Polar metabolites in EDTA blood plasma from urban adolescents in an asthma cohort (HILIC positive mode)

EDTA plasma was collected at enrollment from non-fasting adolescents taking part in a year-long study of urban children, most of whom have asthma, in Denver. The cohort was set up to relate environmental exposures such as tobacco smoke, polycyclic aromatic hydrocarbons, phthalates and volatile organic compounds to biological responses and asthma severity. Plasma was deproteinized with acetonitrile and profiled by untargeted high-resolution LC-MS, here with hydrophilic interaction chromatography in positive ion mode.

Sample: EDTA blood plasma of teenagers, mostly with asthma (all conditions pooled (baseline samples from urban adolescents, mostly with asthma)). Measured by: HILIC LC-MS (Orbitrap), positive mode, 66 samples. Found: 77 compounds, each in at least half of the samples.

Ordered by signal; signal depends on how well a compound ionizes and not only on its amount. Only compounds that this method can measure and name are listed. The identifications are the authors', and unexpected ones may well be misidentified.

| rank | molecule | detected in |
| --- | --- | --- |
| 1 | Glutamine | 66/66 |
| 2 | Phenylalanine | 66/66 |
| 3 | Histidine | 66/66 |
| 4 | Creatinine | 66/66 |
| 5 | Carnitine | 66/66 |
| 6 | Tryptophan | 66/66 |
| 7 | Proline | 66/66 |
| 8 | Lysine | 66/66 |
| 9 | CAR 2:0 | 66/66 |
| 10 | Creatine | 66/66 |
| 11 | Serine | 66/66 |
| 12 | Ornithine | 66/66 |
| 13 | Citrulline | 66/66 |
| 14 | Pipecolic acid | 65/66 |
| 15 | Methylhistidine | 66/66 |
| 16 | Bilirubin | 66/66 |
| 17 | Tyrosine | 66/66 |
| 18 | Glutamic acid | 66/66 |
| 19 | Hypoxanthine | 66/66 |
| 20 | Methionine | 66/66 |
| 21 | Cystine | 66/66 |
| 22 | Taurine | 66/66 |
| 23 | Kynurenine | 66/66 |
| 24 | Caffeine | 61/66 |
| 25 | CAR 16:0 | 66/66 |
| 26 | Indole | 66/66 |
| 27 | Histamine | 66/66 |
| 28 | Uric acid | 66/66 |
| 29 | Linoleic acid | 66/66 |
| 30 | Guanidoacetic acid | 66/66 |
| 31 | CAR 12:0 | 65/66 |
| 32 | Methyl indole-3-acetate | 66/66 |
| 33 | Hippuric acid | 66/66 |
| 34 | Glycerophosphocholine | 66/66 |
| 35 | Cortisol | 65/66 |
| 36 | Nicotinamide | 66/66 |
| 37 | Aspartic acid | 66/66 |
| 38 | Inosine | 66/66 |
| 39 | 5-Hydroxyindoleacetic acid | 66/66 |
| 40 | Oleic acid | 66/66 |
| 41 | Indoleacetic acid | 66/66 |
| 42 | Biliverdin | 62/66 |
| 43 | Uridine | 66/66 |
| 44 | Palmitoleic acid | 66/66 |
| 45 | Hypotaurine | 66/66 |
| 46 | Uracil | 65/66 |
| 47 | Serotonin | 66/66 |
| 48 | Urocanic acid | 66/66 |
| 49 | Adenosine | 66/66 |
| 50 | 1-Methyladenosine | 66/66 |
| 51 | 5-Hydroxytryptophan | 65/66 |
| 52 | Glycocholic acid | 51/66 |
| 53 | Homocysteine | 66/66 |
| 54 | Cysteinesulfinic acid | 65/66 |
| 55 | N-Acetyllysine | 66/66 |
| 56 | Retinoic acid | 61/66 |
| 57 | Cytosine | 65/66 |
| 58 | Pantothenic acid | 65/66 |
| 59 | Methylhistamine | 65/66 |
| 60 | Dihydrouracil | 66/66 |
| 61 | Cytidine 2',3'-cyclic phosphate | 66/66 |
| 62 | Ketobutyric acid | 51/66 |
| 63 | Salsolinol | 65/66 |
| 64 | Acetylglycine | 66/66 |
| 65 | 4-Pyridoxic acid | 52/66 |
| 66 | 3-Hydroxyanthranilic acid | 52/66 |
| 67 | Benzylamine | 66/66 |
| 68 | Sphinganine | 58/66 |
| 69 | 5-Hydroxylysine | 66/66 |
| 70 | Cadaverine | 66/66 |
| 71 | Pyridoxal | 66/66 |
| 72 | Cortexolone | 47/66 |
| 73 | N-Acetylphenylalanine | 54/66 |
| 74 | Quinaldic acid | 66/66 |
| 75 | Kynurenic acid | 66/66 |
| 76 | Cholic acid | 33/66 |
| 77 | Cystathionine | 65/66 |

Circulating amino acids lead the list, with glutamine, phenylalanine, histidine and tryptophan near the top alongside creatinine, carnitine and acetylcarnitine (CAR 2:0), as expected for plasma. Diet and lifestyle also leave marks, such as caffeine and hippuric acid. Intensities in untargeted positive-mode LC-MS depend on how well each compound ionizes, so ranks are only a rough guide to concentration.